# Equus caballus STAU1 – Staufen double-stranded RNA binding protein 1

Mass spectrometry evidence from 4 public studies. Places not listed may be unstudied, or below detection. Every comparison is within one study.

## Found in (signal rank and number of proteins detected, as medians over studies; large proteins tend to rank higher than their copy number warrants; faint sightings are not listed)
* myofibroblasts | #1200 of 3200 (1 study)
* right atrium | #2400 of 4800 (1 study)
* left ventricle | #2300 of 4500 (1 study)
* right ventricle | #2400 of 4600 (1 study)
* articular cartilage | #2000 of 3000 (1 study)
* left atrium | #2600 of 4500 (1 study)
* superficial digital flexor tendon | #2900 of 4600 (1 study)
* deep digital flexor tendon | #2700 of 3900 (1 study)